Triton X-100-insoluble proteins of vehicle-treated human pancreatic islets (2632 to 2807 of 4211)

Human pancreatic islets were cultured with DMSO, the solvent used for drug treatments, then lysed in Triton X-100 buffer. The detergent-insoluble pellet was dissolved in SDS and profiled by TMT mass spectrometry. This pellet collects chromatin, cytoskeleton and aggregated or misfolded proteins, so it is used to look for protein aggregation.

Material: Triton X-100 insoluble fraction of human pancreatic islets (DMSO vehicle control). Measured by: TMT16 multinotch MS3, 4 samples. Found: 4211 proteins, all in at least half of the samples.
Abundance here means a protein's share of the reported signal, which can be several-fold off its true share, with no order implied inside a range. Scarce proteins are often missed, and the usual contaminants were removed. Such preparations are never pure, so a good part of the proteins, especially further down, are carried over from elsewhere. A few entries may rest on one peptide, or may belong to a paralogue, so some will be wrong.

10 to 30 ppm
ABCB7, Iron-sulfur clusters transporter ABCB7, mitochondrial [O75027]  annotated in: mitochondrion
ABCE1, ATP-binding cassette sub-family E member 1 [P61221]  annotated in: cytoplasm and mitochondrion
ABHD14A, Protein ABHD14A [Q9BUJ0]  annotated in: cytoplasm and membrane
ABI2, Abl interactor 2 [Q9NYB9]  annotated in: cytoplasm and nucleus
ACBD3, Golgi resident protein GCP60 [Q9H3P7]  annotated in: Golgi and mitochondrion
AHSA1, Activator of 90 kDa heat shock protein ATPase homolog 1 [O95433]  annotated in: cytoplasm and cytosol
ARFGAP1, ADP-ribosylation factor GTPase-activating protein 1 [Q8N6T3]  annotated in: cytoplasm and Golgi
ARL6IP4, ADP-ribosylation factor-like protein 6-interacting protein 4 [Q66PJ3]  annotated in: nucleus and nucleolus
ASNS, Asparagine synthetase [glutamine-hydrolyzing] [P08243]
ATIC, Bifunctional purine biosynthesis protein ATIC [P31939]  annotated in: cytoplasm and cytosol
BAG1, BAG family molecular chaperone regulator 1 [Q99933]  annotated in: nucleus and cytoplasm
BANP, Protein BANP [Q8N9N5]  annotated in: nucleus and cytoplasm
BCAM, Basal cell adhesion molecule [P50895]  annotated in: cell membrane
BCAT2, Branched-chain-amino-acid aminotransferase, mitochondrial [O15382]  annotated in: mitochondrion
BDH1, D-beta-hydroxybutyrate dehydrogenase, mitochondrial [Q02338]  annotated in: mitochondrion
BRD2, Bromodomain-containing protein 2 [P25440]  annotated in: nucleus and chromosome
BRI3BP, BRI3-binding protein [Q8WY22]  annotated in: mitochondrion
BRMS1L, Breast cancer metastasis-suppressor 1-like protein [Q5PSV4]  annotated in: nucleus
BZW1, eIF5-mimic protein 2 [Q7L1Q6]
C11orf52, Uncharacterized protein C11orf52 [Q96A22]
C18orf21, UPF0711 protein C18orf21 [Q32NC0]
CAD, Multifunctional protein CAD [P27708]  annotated in: cytoplasm and nucleus
CALCOCO2, Calcium-binding and coiled-coil domain-containing protein 2 [Q13137]  annotated in: cytoplasm and perinuclear region
CARD19, Caspase recruitment domain-containing protein 19 [Q96LW7]  annotated in: nucleus and endoplasmic reticulum
CBR1, Carbonyl reductase [NADPH] 1 [P16152]  annotated in: cytoplasm
CBR4, 3-oxoacyl-[acyl-carrier-protein] reductase [Q8N4T8]  annotated in: mitochondrion
CCNK, Cyclin-K [O75909]  annotated in: nucleus
CD63, CD63 antigen [P08962]  annotated in: cell membrane and lysosome
CDK5RAP2, CDK5 regulatory subunit-associated protein 2 [Q96SN8]  annotated in: cytoplasm and cytoskeleton
CLDN4, Claudin-4 [O14493]  annotated in: cell junction and tight junction
CNTROB, Centrobin [Q8N137]  annotated in: cytoplasm and cytoskeleton
COL5A2, Collagen alpha-2(V) chain [P05997]  annotated in: secreted and extracellular space
COX7A2L, Cytochrome c oxidase subunit 7A2-like, mitochondrial [O14548]  annotated in: mitochondrion
DARS2, Aspartate--tRNA ligase, mitochondrial [Q6PI48]  annotated in: mitochondrion
DDX31, ATP-dependent DNA helicase DDX31 [Q9H8H2]  annotated in: nucleus and nucleolus
DENND2B, DENN domain-containing protein 2B [P78524]  annotated in: cytoplasm and cell cortex
DNTTIP1, Deoxynucleotidyltransferase terminal-interacting protein 1 [Q9H147]  annotated in: nucleus
DOCK6, Dedicator of cytokinesis protein 6 [Q96HP0]  annotated in: cytoplasm and perinuclear region
DPP4, Dipeptidyl peptidase 4 [P27487]  annotated in: secreted and cell membrane
DPP7, Dipeptidyl peptidase 2 [Q9UHL4]  annotated in: lysosome and cytoplasmic vesicle
DUOXA2, Dual oxidase maturation factor 2 [Q1HG44]  annotated in: endoplasmic reticulum
DYNC1LI1, Cytoplasmic dynein 1 light intermediate chain 1 [Q9Y6G9]  annotated in: cytoplasm and chromosome
EIF2B4, Translation initiation factor eIF2B subunit delta [Q9UI10]  annotated in: cytoplasm and cytosol
EIF3B, Eukaryotic translation initiation factor 3 subunit B [P55884]  annotated in: cytoplasm and stress granule
EIF4H, Eukaryotic translation initiation factor 4H [Q15056]  annotated in: cytoplasm and perinuclear region
EIF5, Eukaryotic translation initiation factor 5 [P55010]  annotated in: cytoplasm
EMSY, BRCA2-interacting transcriptional repressor EMSY [Q7Z589]  annotated in: nucleus
EXOC5, Exocyst complex component 5 [O00471]  annotated in: cytoplasm and midbody
FAM83H, Protein FAM83H [Q6ZRV2]  annotated in: cytoplasm and cytoskeleton
FBXO2, F-box only protein 2 [Q9UK22]  annotated in: cytoplasm and microsome membrane
FHL2, Four and a half LIM domains protein 2 [Q14192]  annotated in: cytoplasm and nucleus
FRAS1, Extracellular matrix organizing protein FRAS1 [Q86XX4]  annotated in: cell membrane
FSTL5, Follistatin-related protein 5 [Q8N475]  annotated in: secreted
GMPPA, Mannose-1-phosphate guanylyltransferase regulatory subunit alpha [Q96IJ6]  annotated in: cytoplasm
GNL3L, Guanine nucleotide-binding protein-like 3-like protein [Q9NVN8]  annotated in: nucleus and nucleolus
GNS, N-acetylglucosamine-6-sulfatase [P15586]  annotated in: lysosome
GPD1L, Glycerol-3-phosphate dehydrogenase 1-like protein [Q8N335]  annotated in: cytoplasm
GPR89A, Golgi pH regulator A [B7ZAQ6]  annotated in: Golgi
GPS1, COP9 signalosome complex subunit 1 [Q13098]  annotated in: cytoplasm and nucleus
GRB2, Growth factor receptor-bound protein 2 [P62993]  annotated in: nucleus and cytoplasm
HAGH, Hydroxyacylglutathione hydrolase, mitochondrial [Q16775]  annotated in: mitochondrion and cytoplasm
HCFC2, Host cell factor 2 [Q9Y5Z7]  annotated in: cytoplasm and nucleus
IGHG1, Immunoglobulin heavy constant gamma 1 [P01857]  annotated in: secreted and cell membrane
IGHM, Immunoglobulin heavy constant mu [P01871]  annotated in: secreted and cell membrane
ING1, Inhibitor of growth protein 1 [Q9UK53]  annotated in: nucleus
INTS9, Integrator complex subunit 9 [Q9NV88]  annotated in: nucleus and cytoplasm
ISG15, Ubiquitin-like protein ISG15 [P05161]  annotated in: cytoplasm and secreted
ITPR2, Inositol 1,4,5-trisphosphate-gated calcium channel ITPR2 [Q14571]  annotated in: endoplasmic reticulum and cytoplasmic vesicle
KANK1, KN motif and ankyrin repeat domain-containing protein 1 [Q14678]  annotated in: cytoplasm and cell cortex
KCTD12, BTB/POZ domain-containing protein KCTD12 [Q96CX2]  annotated in: presynaptic cell membrane and postsynaptic cell membrane
LAMB2, Laminin subunit beta-2 [P55268]  annotated in: secreted and extracellular space
LAMC2, Laminin subunit gamma-2 [Q13753]  annotated in: secreted and extracellular space
LEMD3, Inner nuclear membrane protein Man1 [Q9Y2U8]  annotated in: nucleus
LETM1, Mitochondrial proton/calcium exchanger protein [O95202]  annotated in: mitochondrion
LIG3, DNA ligase 3 [P49916]  annotated in: mitochondrion and nucleus
LSP1, Lymphocyte-specific protein 1 [P33241]  annotated in: cell membrane
LUM, Lumican [P51884]  annotated in: secreted and extracellular space
LYPLAL1, Lysophospholipase-like protein 1 [Q5VWZ2]  annotated in: cytoplasm and cytosol
MAGI2, Membrane-associated guanylate kinase, WW and PDZ domain-containing protein 2 [Q86UL8]  annotated in: cytoplasm and late endosome
MAN1A2, Mannosyl-oligosaccharide 1,2-alpha-mannosidase IB [O60476]  annotated in: Golgi
MAP2K2, Dual specificity mitogen-activated protein kinase kinase 2 [P36507]  annotated in: cytoplasm and membrane
MAP2K3, Dual specificity mitogen-activated protein kinase kinase 3 [P46734]
MARK3, MAP/microtubule affinity-regulating kinase 3 [P27448]  annotated in: cell membrane and cell projection
MBD3, Methyl-CpG-binding domain protein 3 [O95983]  annotated in: nucleus and chromosome
MLLT1, Protein ENL [Q03111]  annotated in: nucleus
MMRN1, Multimerin-1 [Q13201]  annotated in: secreted
MMUT, Methylmalonyl-CoA mutase, mitochondrial [P22033]  annotated in: mitochondrion and cytoplasm
MORF4L1, Mortality factor 4-like protein 1 [Q9UBU8]  annotated in: nucleus
MPG, DNA-3-methyladenine glycosylase [P29372]  annotated in: cytoplasm and mitochondrion
MRPL15, Large ribosomal subunit protein uL15m [Q9P015]  annotated in: mitochondrion
MRPS5, Small ribosomal subunit protein uS5m [P82675]  annotated in: mitochondrion
MTX1, Metaxin-1 [Q13505]  annotated in: membrane and mitochondrion
MYL6B, Myosin light chain 6B [P14649]
MYLK, Myosin light chain kinase, smooth muscle [Q15746]  annotated in: cytoplasm and cell projection
NAGK, N-acetyl-D-glucosamine kinase [Q9UJ70]
NAP1L4, Nucleosome assembly protein 1-like 4 [Q99733]  annotated in: nucleus and cytoplasm
NDUFA7, NADH dehydrogenase [ubiquinone] 1 alpha subcomplex subunit 7 [O95182]  annotated in: mitochondrion
NDUFB3, NADH dehydrogenase [ubiquinone] 1 beta subcomplex subunit 3 [O43676]  annotated in: mitochondrion
NDUFS8, NADH dehydrogenase [ubiquinone] iron-sulfur protein 8, mitochondrial [O00217]  annotated in: mitochondrion
NECAP1, Adaptin ear-binding coat-associated protein 1 [Q8NC96]  annotated in: cytoplasmic vesicle and clathrin-coated vesicle membrane
NFKB1, Nuclear factor NF-kappa-B p105 subunit [P19838]  annotated in: cytoplasm and nucleus
NHLRC2, NHL repeat-containing protein 2 [Q8NBF2]  annotated in: cytoplasm and cytosol
NUDT9, ADP-ribose pyrophosphatase, mitochondrial [Q9BW91]  annotated in: mitochondrion
OCRL, Inositol polyphosphate 5-phosphatase OCRL [Q01968]  annotated in: cytoplasmic vesicle and phagosome membrane
OTUB1, Ubiquitin thioesterase OTUB1 [Q96FW1]  annotated in: cytoplasm
OTUD4, OTU domain-containing protein 4 [Q01804]  annotated in: cytoplasm and nucleus
OXA1L, Mitochondrial inner membrane protein OXA1L [Q15070]  annotated in: mitochondrion
PAWR, PRKC apoptosis WT1 regulator protein [Q96IZ0]  annotated in: cytoplasm and nucleus
PCNA, Proliferating cell nuclear antigen [P12004]  annotated in: nucleus
PCYOX1, Prenylcysteine oxidase 1 [Q9UHG3]  annotated in: lysosome
PHOX2B, Paired mesoderm homeobox protein 2B [Q99453]  annotated in: nucleus
PI4KA, Phosphatidylinositol 4-kinase alpha [P42356]  annotated in: cytoplasm and cell membrane
PITRM1, Presequence protease, mitochondrial [Q5JRX3]  annotated in: mitochondrion
PLPBP, Pyridoxal phosphate homeostasis protein [O94903]
PLVAP, Plasmalemma vesicle-associated protein [Q9BX97]  annotated in: cell membrane and membrane
POLR1H, DNA-directed RNA polymerase I subunit RPA12 [Q9P1U0]  annotated in: nucleus and nucleolus
POT1, Protection of telomeres protein 1 [Q9NUX5]  annotated in: nucleus and chromosome
PPA2, Inorganic pyrophosphatase 2, mitochondrial [Q9H2U2]  annotated in: mitochondrion
PPIL4, Peptidyl-prolyl cis-trans isomerase-like 4 [Q8WUA2]  annotated in: nucleus
PPP1R12C, Protein phosphatase 1 regulatory subunit 12C [Q9BZL4]  annotated in: cytoplasm and cytoskeleton
PPP2R5C, Serine/threonine-protein phosphatase 2A 56 kDa regulatory subunit gamma isoform [Q13362]  annotated in: nucleus and chromosome
PRDM2, PR domain zinc finger protein 2 [Q13029]  annotated in: nucleus
PSMB2, Proteasome subunit beta type-2 [P49721]  annotated in: cytoplasm and nucleus
PSMD5, 26S proteasome non-ATPase regulatory subunit 5 [Q16401]
PSMD9, 26S proteasome non-ATPase regulatory subunit 9 [O00233]
PTPN23, Tyrosine-protein phosphatase non-receptor type 23 [Q9H3S7]  annotated in: nucleus and cytoplasm
PXMP4, Peroxisomal membrane protein 4 [Q9Y6I8]  annotated in: peroxisome
RAB9A, Ras-related protein Rab-9A [P51151]  annotated in: cell membrane and endoplasmic reticulum
RANBP1, Ran-specific GTPase-activating protein [P43487]
RBM12, RNA-binding protein 12 [Q9NTZ6]  annotated in: nucleus
RFC4, Replication factor C subunit 4 [P35249]  annotated in: nucleus
RGS17, Regulator of G-protein signaling 17 [Q9UGC6]  annotated in: membrane and synapse
RHOT1, Mitochondrial Rho GTPase 1 [Q8IXI2]  annotated in: mitochondrion
RNF114, E3 ubiquitin-protein ligase RNF114 [Q9Y508]  annotated in: cytoplasm and nucleus
RPS19BP1, Active regulator of SIRT1 [Q86WX3]  annotated in: nucleus and nucleolus
RTN3, Reticulon-3 [O95197]  annotated in: endoplasmic reticulum and Golgi
SAE1, SUMO-activating enzyme subunit 1 [Q9UBE0]  annotated in: nucleus
SCD5, Stearoyl-CoA desaturase 5 [Q86SK9]  annotated in: endoplasmic reticulum
SCO1, Protein SCO1 homolog, mitochondrial [O75880]  annotated in: mitochondrion
SCOC, Short coiled-coil protein [Q9UIL1]  annotated in: Golgi and cytoplasm
SFRP2, Secreted frizzled-related protein 2 [Q96HF1]  annotated in: secreted
SH3BGRL2, SH3 domain-binding glutamic acid-rich-like protein 2 [Q9UJC5]  annotated in: nucleus
SIN3B, Paired amphipathic helix protein Sin3b [O75182]  annotated in: nucleus
SLK, STE20-like serine/threonine-protein kinase [Q9H2G2]  annotated in: cytoplasm
SMC5, Structural maintenance of chromosomes protein 5 [Q8IY18]  annotated in: nucleus and chromosome
SNAP23, Synaptosomal-associated protein 23 [O00161]  annotated in: cell membrane and synapse
SNIP1, Smad nuclear-interacting protein 1 [Q8TAD8]  annotated in: nucleus
SNX1, Sorting nexin-1 [Q13596]  annotated in: endosome membrane and Golgi
SNX18, Sorting nexin-18 [Q96RF0]  annotated in: endomembrane system and endosome membrane
SPINT2, Kunitz-type protease inhibitor 2 [O43291]  annotated in: cell membrane and cytoplasm
SPON2, Spondin-2 [Q9BUD6]  annotated in: secreted and extracellular space
SRI, Sorcin [P30626]  annotated in: cytoplasm and sarcoplasmic reticulum membrane
SUDS3, Sin3 histone deacetylase corepressor complex component SDS3 [Q9H7L9]  annotated in: nucleus
TAF1, Transcription initiation factor TFIID subunit 1 [P21675]  annotated in: nucleus
TAGLN, Transgelin [Q01995]  annotated in: cytoplasm
TEF, Thyrotroph embryonic factor [Q10587]  annotated in: nucleus
TMEM30A, Cell cycle control protein 50A [Q9NV96]  annotated in: membrane and cell membrane
TMEM59, Transmembrane protein 59 [Q9BXS4]  annotated in: late endosome membrane and lysosome
TNRC18, Trinucleotide repeat-containing gene 18 protein [O15417]
TOR1B, Torsin-1B [O14657]  annotated in: endoplasmic reticulum and nucleus
TP53I11, Tumor protein p53-inducible protein 11 [O14683]  annotated in: membrane
TPD52, Tumor protein D52 [P55327]
TSPYL1, Testis-specific Y-encoded-like protein 1 [Q9H0U9]  annotated in: nucleus and nucleolus
UBN2, Ubinuclein-2 [Q6ZU65]
UBP1, Upstream-binding protein 1 [Q9NZI7]  annotated in: nucleus
UBXN6, UBX domain-containing protein 6 [Q9BZV1]  annotated in: cytoplasm and cytosol
WIZ, Protein Wiz [O95785]  annotated in: nucleus
WRNIP1, ATPase WRNIP1 [Q96S55]  annotated in: nucleus and cytoplasm
YIPF5, Protein YIPF5 [Q969M3]  annotated in: endoplasmic reticulum and Golgi
YY1, Transcriptional repressor protein YY1 [P25490]  annotated in: nucleus
ZBTB4, Zinc finger and BTB domain-containing protein 4 [Q9P1Z0]  annotated in: nucleus and chromosome
ZDHHC13, Palmitoyltransferase ZDHHC13 [Q8IUH4]  annotated in: Golgi and cytoplasmic vesicle membrane
ZHX2, Zinc fingers and homeoboxes protein 2 [Q9Y6X8]  annotated in: nucleus
ZNF148, Zinc finger protein 148 [Q9UQR1]  annotated in: nucleus
ZNF185, Zinc finger protein 185 [O15231]  annotated in: cytoplasm and cytoskeleton
ZNF451, E3 SUMO-protein ligase ZNF451 [Q9Y4E5]  annotated in: nucleus and pml body